fklB Peptidyl-prolyl cis-trans isomerase, Pseudomonas aeruginosa

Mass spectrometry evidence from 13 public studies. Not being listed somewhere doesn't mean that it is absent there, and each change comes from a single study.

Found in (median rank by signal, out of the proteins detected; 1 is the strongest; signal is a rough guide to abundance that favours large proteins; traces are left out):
- cultured cells (Pseudomonas aeruginosa with Pseudomonas phage phiKZ)  no. 440 of 3300 (1 study)
- intracellular in epithelial cells (Pseudomonas aeruginosa with Homo sapiens)  no. 640 of 4200 (1 study)
- cultured cells  no. 1200 of 2800 (11 studies, middle half 400 to 1400)
- cultured cells (Pseudomonas aeruginosa with Pseudomonas phage WCHPA-P1)  no. 2400 of 3400 (1 study)

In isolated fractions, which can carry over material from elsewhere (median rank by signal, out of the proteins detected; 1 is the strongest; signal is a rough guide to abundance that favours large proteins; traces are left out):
- cultured cells, soluble fraction  no. 220 of 2200 (1 study)

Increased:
- oxaborole-resistant mutant 10 vs wild type, in Pseudomonas aeruginosa cultured in LB medium to early stationary phase: 1.6× (n=4)
- oxaborole-resistant mutant 11 vs wild type, in Pseudomonas aeruginosa cultured in LB medium to early stationary phase: 1.7× (n=4)
- 24 h carbon starvation (after nitrogen starvation) vs 48 h nitrogen starvation, in Pseudomonas aeruginosa UCBPP-PA14 cells in MOPS minimal medium: 1.7× (n=4)
- nutrient-replete growth vs 48 h nitrogen starvation, in Pseudomonas aeruginosa UCBPP-PA14 cells in MOPS minimal medium: 6× (n=4)